== Macaca fascicularis EGM_07861 26S proteasome regulatory subunit S3 ==

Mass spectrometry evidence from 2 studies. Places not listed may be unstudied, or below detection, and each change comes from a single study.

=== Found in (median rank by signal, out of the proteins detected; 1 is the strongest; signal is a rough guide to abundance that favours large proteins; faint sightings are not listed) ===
- spinal cord [rank 870 of 5200 (1 study)]
- cerebral cortex [rank 900 of 5300 (1 study)]
- liver [rank 1300 of 4300 (1 study)]